D-3-phosphoglycerate dehydrogenase (PHGDH) in Homo sapiens (entries 1 to 285 of 1426)

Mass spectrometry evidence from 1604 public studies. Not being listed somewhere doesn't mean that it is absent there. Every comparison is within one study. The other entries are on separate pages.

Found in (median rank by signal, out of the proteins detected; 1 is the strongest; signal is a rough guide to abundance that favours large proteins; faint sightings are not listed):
- COR-L24 cells	#34 of 8500 (1 study)
- ventricular zone	#22 of 2600 (1 study)
- pancreatic stroma	#21 of 2000 (1 study)
- WM989-A6-G3 cells	#8 of 280 (1 study)
- 143B cells	#32 of 4500 (1 study)
- H4 neuroglioma cells	#28 of 3500 (1 study)
- MKL-1 cells (Homo sapiens with Merkel cell polyomavirus)	#34 of 3900 (1 study)
- LS180 cells	#61 of 11000 (1 study)
- NT2-D1 cells	#41 of 4800 (1 study)
- HEK293T cells (Homo sapiens with Human immunodeficiency virus 1)	#20 of 800 (1 study)
- pluripotent stem cells	#54 of 5600 (1 study)
- HEK293T cells (Homo sapiens with Human immunodeficiency virus 2)	#21 of 820 (1 study)
- differentiated neural progenitor cells	#58 of 5900 (1 study)
- LS174T cells	#54 of 4700 (2 studies, 42 to 66)
- CaOV3 cells	#56 of 5000 (1 study)
- BT-20 cells	#62 of 6000 (2 studies, 19 to 100)
- LNCaP AI cells	#65 of 6700 (1 study)
- iPSC-derived podocytes	#47 of 3400 (1 study)
- MDA-MB-468 cells	#61 of 5600 (5 studies, 30 to 85)
- SU-DIPGXIII cells	#42 of 2600 (1 study)
- LNCaP cells	#58 of 5000 (8 studies, middle half 41 to 75)
- SaOS-2 cells	#70 of 7000 (1 study)
- H4 cells	#60 of 5100 (1 study)
- induced pluripotent stem cells	#74 of 7000 (20 studies, middle half 49 to 110)
- exocrine pancreas	#68 of 5800 (2 studies, 63 to 74)
- hESC-derived organoids	#81 of 7200 (1 study)
- THP-1 cells (Homo sapiens with Semliki Forest virus)	#68 of 4900 (1 study)
- anterior lens capsule	#73 of 5500 (1 study)
- iPSC-derived cardiac cells	#83 of 6800 (1 study)
- HEK293T cells (Homo sapiens with Severe acute respiratory syndrome coronavirus 2)	#74 of 5200 (1 study)
- NIH:OVCAR-3 cells	#74 of 4900 (1 study)
- iPS cells	#62 of 3400 (5 studies, 35 to 110)
- pancreatic duct-like organoids	#80 of 5200 (2 studies, 76 to 83)
- PSN1 cells	#110 of 8900 (1 study)
- lentoid bodies	#110 of 8700 (1 study)
- iPSC-derived midbrain progenitor cells	#95 of 6700 (1 study)
- SK-MEL-28 cells	#100 of 7000 (2 studies, 69 to 130)
- KMS-34 cells	#83 of 4700 (1 study)
- neural stem cells	#110 of 8400 (2 studies, 89 to 140)
- telencephalic organoids	#95 of 5900 (1 study)
- A431/CCKBR cells	#76 of 3500 (1 study)
- 451Lu cells	#82 of 4000 (1 study)
- PEER cells	#77 of 3400 (1 study)
- WaGa cells (Homo sapiens with Merkel cell polyomavirus)	#86 of 4200 (1 study)
- Ewing sarcoma xenograft tumors (Homo sapiens with Mus musculus)	#100 of 5600 (1 study)
- UMRC-2 cells	#67 of 2400 (1 study)
- SK-N-BE(2) cells	#110 of 6600 (2 studies, 96 to 130)
- SQ20B cells	#78 of 3200 (1 study)
- ALL-SIL cells	#79 of 3300 (1 study)
- NT2 cells	#110 of 6100 (2 studies, 85 to 130)
- A673 cells	#110 of 5900 (2 studies, 100 to 110)
- Huh7 xenograft tumor (Homo sapiens with Mus musculus)	#92 of 4400 (1 study)
- OVSAHO cells	#99 of 5000 (1 study)
- HEK293T cells	#96 of 4700 (50 studies, middle half 58 to 120)
- NCI-H660 cells	#140 of 9500 (1 study)
- cytotrophoblast progenitor cells	#77 of 2900 (1 study)
- stem cell-derived cardiomyocyte aggregates	#94 of 4000 (1 study)
- KM12C cells	#130 of 6800 (1 study)
- C3A cells	#90 of 3400 (1 study)
- A431 cells	#120 of 6200 (4 studies, 39 to 230)
- ACH-3P cells	#79 of 2600 (1 study)
- MOLT-4 cells	#120 of 5600 (2 studies, 110 to 120)
- SW1463 cells	#140 of 8600 (1 study)
- HEK293 Flp-In cells	#140 of 8400 (1 study)
- OMM2.5 cells	#92 of 3400 (1 study)
- H9 embryonic stem cells	#110 of 4600 (1 study)
- embryonic stem cells	#140 of 7100 (6 studies, 56 to 170)
- colorectal cancer organoids	#110 of 4600 (4 studies, 59 to 970)
- A2780 cells	#130 of 6100 (4 studies, 31 to 370)
- stem cell-derived islets	#110 of 4700 (1 study)
- neural stem cell spheroids	#85 of 2600 (1 study)
- QBI-293 cells	#140 of 7000 (1 study)
- U251 cells	#120 of 5400 (3 studies, 60 to 140)
- CCRF-CEM cells	#100 of 3600 (1 study)
- KM12L4a cells	#130 of 5600 (1 study)
- mesangial cells	#140 of 6800 (1 study)
- intestinal epithelial cell monolayers	#130 of 5500 (1 study)
- Hs 578T cells	#130 of 5600 (2 studies, 120 to 150)
- LOUCY cells	#110 of 3600 (1 study)
- NCH82 cells	#92 of 2600 (1 study)
- jejunal enteroids	#150 of 6700 (1 study)
- cerebral organoids	#140 of 5400 (9 studies, middle half 76 to 140)
- VL-17A cells	#150 of 6100 (1 study)
- CD34+ hematopoietic stem/progenitor cells	#160 of 7000 (1 study)
- PeTa cells	#110 of 3700 (1 study)
- MNT-1 cells	#140 of 5800 (2 studies, 51 to 240)
- NCI-H1650 cells	#110 of 3300 (1 study)
- HL-60 cells	#130 of 4600 (6 studies, 28 to 600)
- KM12SM cells	#160 of 6700 (1 study)
- OV81.2 cells	#160 of 7200 (1 study)
- RD cells	#170 of 7700 (2 studies, 140 to 200)
- enteroids	#150 of 6300 (1 study)
- fibroblasts (Homo sapiens with human cytomegalovirus)	#160 of 6600 (1 study)
- kidney organoids	#120 of 3800 (2 studies)
- iPSC-derived cardiomyocyte differentiation culture	#130 of 4400 (1 study)
- HEK293 cells	#150 of 5400 (53 studies, middle half 110 to 240)
- bone marrow mesenchymal stromal cells	#140 of 4800 (2 studies, 110 to 160)
- 1321N1 cells	#210 of 11000 (1 study)
- brainstem organoids	#110 of 3000 (1 study)
- exocrine pancreas parenchyma	#100 of 2500 (1 study)
- SUIT-2.028 cells	#86 of 1700 (1 study)
- NALM-6 cells	#190 of 8100 (1 study)
- Flp-In 293 cells	#180 of 7700 (1 study)
- iPSC-derived neurons	#170 of 6800 (6 studies, 53 to 700)
- medial ganglionic eminence	#58 of 760 (1 study)
- choroid plexus organoids	#170 of 6300 (1 study)
- brain	#140 of 4700 (5 studies, 42 to 440)
- ChiPS4 cells	#130 of 3900 (1 study)
- RS4;11 cells	#160 of 5800 (1 study)
- ML-2 cells	#160 of 5800 (1 study)
- SK-N-BE(2) cells (Homo sapiens with Human alphaherpesvirus 3)	#160 of 5600 (1 study)
- SEM cells	#200 of 8100 (1 study)
- kidney tubules	#150 of 5000 (1 study)
- retinal pigment epithelium	#180 of 7100 (1 study)
- hepatic stellate cells	#180 of 6400 (1 study)
- SNU-387 cells	#170 of 6300 (2 studies, 160 to 190)
- SW1990 cells	#180 of 7000 (1 study)
- Purkinje cells	#130 of 3400 (1 study)
- U-937 cells	#150 of 4900 (7 studies, 34 to 360)
- AC16 cells	#180 of 6500 (2 studies, 130 to 220)
- Merkel cell carcinoma xenograft tumor (Homo sapiens with Mus musculus)	#230 of 11000 (1 study)
- pancreas	#150 of 4500 (5 studies, 71 to 2000)
- urothelial cells	#190 of 7500 (1 study)
- Ishikawa cells	#160 of 5400 (2 studies, 69 to 260)
- D283 Med cells	#220 of 9600 (1 study)
- Ramos cells	#150 of 4500 (5 studies, 84 to 320)
- JeKo-1 cells	#170 of 5500 (1 study)
- cancer-associated fibroblasts	#190 of 6700 (2 studies, 130 to 240)
- urothelial cells (Homo sapiens with BK polyomavirus)	#200 of 7500 (1 study)
- DLD-1 cells	#140 of 3800 (9 studies, middle half 78 to 150)
- cortical organoids	#160 of 4800 (5 studies, 60 to 750)
- HaCaT cells (Homo sapiens with Human alphaherpesvirus 1)	#180 of 5800 (1 study)
- patient-derived glioblastoma cells	#150 of 4100 (1 study)
- skin tumor	#190 of 6500 (1 study)
- BE(2)-C cells	#170 of 5400 (2 studies, 130 to 220)
- Huh7 cells (Homo sapiens with SARS coronavirus)	#190 of 6500 (1 study)
- LNCaP-abl cells	#100 of 1900 (1 study)
- olfactory bulb	#130 of 3000 (2 studies, 78 to 180)
- LX-2 cells	#200 of 7300 (2 studies, 180 to 230)
- neural progenitor cells	#180 of 5700 (5 studies, 61 to 750)
- KARPAS-45 cells	#140 of 3400 (1 study)
- OCI-AML2 cells	#180 of 5200 (2 studies, 83 to 270)
- P12-ICHIKAWA cells	#140 of 3300 (1 study)
- A1847 cells	#160 of 4400 (1 study)
- endometrial organoids	#79 of 1100 (1 study)
- PLB-985 cells	#190 of 5900 (1 study)
- KCNR cells	#230 of 8700 (1 study)
- embryoid bodies	#210 of 7200 (1 study)
- hepatocyte-like cells	#140 of 3300 (1 study)
- iPSC-derived myoblasts	#190 of 5700 (1 study)
- 293T cells	#180 of 5400 (2 studies, 70 to 300)
- placenta barrier model	#210 of 7000 (1 study)
- prostate cancer organoids	#210 of 7100 (1 study)
- Jurkat cells	#180 of 5000 (20 studies, middle half 84 to 250)
- high-grade glioma	#150 of 3500 (2 studies, 43 to 250)
- MEL202 R625G-DEG cells	#220 of 7900 (1 study)
- DAOY cells	#200 of 5900 (2 studies, 170 to 220)
- coronary artery smooth muscle cells	#150 of 3600 (2 studies, 150 to 160)
- brain organoids (Homo sapiens with Oropouche virus)	#180 of 5200 (1 study)
- trophectoderm-like cells	#240 of 8600 (1 study)
- ERα-CALUX cells	#180 of 4700 (1 study)
- 2102Ep cells	#150 of 3200 (1 study)
- osteosarcoma cells	#220 of 7100 (1 study)
- LP-1 cells	#230 of 8100 (1 study)
- iPSC-derived astrocytes (Homo sapiens with JC polyomavirus)	#230 of 7600 (1 study)
- OVCAR-8 cells	#200 of 6000 (3 studies, 180 to 490)
- Ewing sarcoma cells	#220 of 7300 (1 study)
- induced neurons	#200 of 5900 (5 studies, 67 to 730)
- HaCaT cells	#130 of 2300 (10 studies, middle half 110 to 220)
- A375 cells	#200 of 5600 (16 studies, middle half 160 to 280)
- SK-N-BE(2)-C cells	#180 of 4700 (1 study)
- SGBS preadipocytes	#140 of 2600 (1 study)
- Huh7 cells (Homo sapiens with MERS coronavirus)	#220 of 6900 (1 study)
- A375R cells	#200 of 5600 (1 study)
- lateral ganglionic eminence	#75 of 770 (1 study)
- MOLM-13 cells	#210 of 5800 (3 studies, 190 to 300)
- T-REx-293 cells	#230 of 7100 (2 studies, 200 to 250)
- primary hepatocytes	#190 of 4900 (3 studies, 180 to 280)
- MKN45 cells	#130 of 2400 (1 study)
- dentate gyrus	#190 of 4900 (1 study)
- MOLT-16 cells	#160 of 3400 (1 study)
- diffuse intrinsic pontine glioma cells	#140 of 2600 (1 study)
- Flp-In T-REx 293 cells	#250 of 8300 (1 study)
- HepG2 cells	#210 of 5800 (21 studies, middle half 140 to 260)
- prostate tumor xenograft	#110 of 1500 (1 study)
- dorsal subventricular zone	#78 of 770 (1 study)
- THP-1 cells	#190 of 4400 (20 studies, middle half 110 to 330)
- adipocytes	#180 of 3700 (2 studies, 100 to 250)
- cervical squamous cell carcinoma cells	#230 of 6300 (1 study)
- MelJuso cells	#170 of 3400 (1 study)
- prostate tumor orthograft (Homo sapiens with Mus musculus)	#160 of 3000 (1 study)
- naive pluripotent stem cells	#190 of 4300 (1 study)
- glioblastoma	#170 of 3400 (8 studies, middle half 110 to 320)
- sperm	#150 of 2600 (9 studies, middle half 140 to 490)
- HCA2 fibroblasts	#130 of 2000 (1 study)
- HAP1 cells	#250 of 7000 (12 studies, middle half 190 to 270)
- hepatocytes	#180 of 3500 (7 studies, 130 to 310)
- Caco-2 cells	#200 of 4500 (7 studies, 130 to 440)
- MDA-MB-415 cells	#190 of 4000 (1 study)
- white matter	#140 of 2000 (6 studies, 95 to 360)
- frontal lobe	#170 of 3000 (1 study)
- prostate cancer cells	#210 of 4500 (4 studies, 78 to 790)
- 22Rv1 cells	#220 of 5100 (9 studies, middle half 140 to 380)
- MDA-MB-436 cells	#130 of 1600 (1 study)
- WM239A cells	#260 of 7200 (1 study)
- SUP-T1 cells	#160 of 2700 (2 studies, 120 to 200)
- glioblastoma tumor	#180 of 3100 (1 study)
- hippocampus	#200 of 4100 (4 studies, 140 to 280)
- MAST109 cells	#300 of 8700 (1 study)
- HCC1937 cells	#200 of 4100 (1 study)
- low-grade serous ovarian carcinoma cell lines	#240 of 5500 (1 study)
- U1 cells (Homo sapiens with Human immunodeficiency virus 1)	#260 of 6400 (1 study)
- Huh7 cells	#260 of 6500 (14 studies, middle half 110 to 480)
- HK-2 cells	#220 of 4600 (2 studies, 27 to 410)
- CHP-212 cells	#140 of 1900 (1 study)
- Expi293F cells	#190 of 3400 (1 study)
- kidney tubulointerstitium	#270 of 6800 (1 study)
- olfactory neuroepithelial cells	#180 of 2900 (1 study)
- PC-3 cells	#250 of 5800 (10 studies, middle half 230 to 280)
- KM12 cells	#240 of 5500 (2 studies, 200 to 290)
- Mast97 cells	#310 of 8700 (1 study)
- PNT1A cells	#240 of 5300 (1 study)
- MD55A3 cells	#290 of 7700 (1 study)
- substantia nigra	#190 of 3200 (4 studies, 110 to 230)
- OCI-Ly1 cells	#300 of 7900 (1 study)
- SH-SY5Y cells	#280 of 7100 (16 studies, middle half 230 to 380)
- U2OS cells	#240 of 4800 (20 studies, middle half 190 to 340)
- iPSC-derived neural cells	#310 of 8300 (1 study)
- liver	#230 of 4700 (21 studies, middle half 180 to 340)
- cultured cancer cells	#320 of 8300 (1 study)
- JJN-3 cells	#320 of 8400 (1 study)
- iPSC-derived retinal pigment epithelium	#300 of 7600 (1 study)
- AC16 cells (Homo sapiens with Severe acute respiratory syndrome coronavirus 2)	#230 of 4400 (1 study)
- IMR-32 cells	#200 of 3200 (1 study)
- RMG-1 cells	#180 of 2500 (1 study)
- T47D cells	#230 of 4300 (8 studies, middle half 160 to 360)
- Hep3B2.1-7 cells	#280 of 6600 (1 study)
- NCI-H838 cells	#200 of 3100 (1 study)
- medulla oblongata	#190 of 2900 (1 study)
- LPS141 cells	#290 of 6600 (1 study)
- 293T cells (Homo sapiens with Severe acute respiratory syndrome coronavirus 2)	#310 of 7600 (1 study)
- aortic smooth muscle cells	#260 of 5300 (1 study)
- temporal cortex	#250 of 4800 (2 studies, 210 to 290)
- bone marrow stromal stem cells	#220 of 3700 (1 study)
- trophoblast stem cells	#260 of 5200 (2 studies, 250 to 270)
- 1BR3-hTERT cells	#310 of 7400 (1 study)
- MKN cells	#170 of 2200 (1 study)
- pluripotent stem cell-derived neurons	#230 of 4100 (1 study)
- MV4-11 cells	#290 of 6300 (6 studies, 78 to 1100)
- entorhinal cortex	#260 of 4800 (1 study)
- THP-1 cells (Homo sapiens with Mycobacterium marinum)	#200 of 3100 (1 study)
- HUVEC-CS cells	#290 of 5900 (1 study)
- A-498 cells	#270 of 5300 (2 studies, 160 to 390)
- medulloblastoma	#330 of 7700 (2 studies, 190 to 470)
- ES-2 cells	#260 of 4800 (1 study)
- LUHMES cells	#260 of 4700 (2 studies, 200 to 320)
- HSB-2 cells	#220 of 3300 (1 study)
- WM-266-4 cells	#190 of 2500 (1 study)
- OE19 cells	#220 of 3200 (1 study)
- BJ-5ta cells	#300 of 6400 (1 study)
- middle temporal gyrus	#220 of 3200 (1 study)
- UPMM3 cells	#220 of 3200 (1 study)
- HMC3 cells	#340 of 8100 (2 studies, 150 to 540)
- iPSC-derived endothelial cells	#310 of 6700 (1 study)
- SIG-M5 cells	#290 of 5800 (1 study)
- bone marrow stromal cells	#200 of 2800 (2 studies, 180 to 230)
- CA1 region of hippocampus	#280 of 5300 (1 study)
- brown adipocytes	#220 of 3100 (1 study)
- colon cancer cells	#300 of 6100 (1 study)
- perirhinal cortex	#280 of 4900 (1 study)
- SK-MEL-2 cells	#320 of 6600 (1 study)
- maternal-fetal contact region	#140 of 1200 (1 study)
- motor cortex	#220 of 3000 (1 study)
- NB1 cells	#360 of 8300 (2 studies, 66 to 660)
- HFFF-TERT fibroblasts	#330 of 6900 (2 studies, 260 to 400)
- ReN-derived astrocytes	#190 of 2300 (1 study)
- OVCAR-3 cells	#340 of 7300 (3 studies, 47 to 500)
- HPB-ALL cells	#230 of 3200 (1 study)
- brainstem	#260 of 4000 (1 study)
- T24 cells	#270 of 4400 (4 studies, 98 to 400)
- OECM-1 cells	#330 of 6700 (1 study)
- testicular peritubular cells	#210 of 2600 (2 studies, 93 to 320)
- Caco-2 cells (Homo sapiens with Severe acute respiratory syndrome coronavirus 2)	#290 of 5100 (4 studies, 160 to 420)
- UPMM2 cells	#220 of 3000 (1 study)
- RPE1 cells	#230 of 3000 (5 studies, 190 to 470)